## Xenopus laevis eif2s1 Eukaryotic translation initiation factor 2 subunit 1

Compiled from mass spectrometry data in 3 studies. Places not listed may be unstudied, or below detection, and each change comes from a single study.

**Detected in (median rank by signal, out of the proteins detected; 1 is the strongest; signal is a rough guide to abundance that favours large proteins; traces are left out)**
* oocytes [rank 610 of 5100 (1 study)]

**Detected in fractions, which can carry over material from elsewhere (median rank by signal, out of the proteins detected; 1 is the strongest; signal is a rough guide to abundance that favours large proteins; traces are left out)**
* egg extract, sucrose gradient fraction [rank 320 of 2000 (1 study)]

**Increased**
* UV-C irradiated DNA vs untreated DNA [sperm chromatin re-isolated from Xenopus laevis egg extract]: 2× (n=4)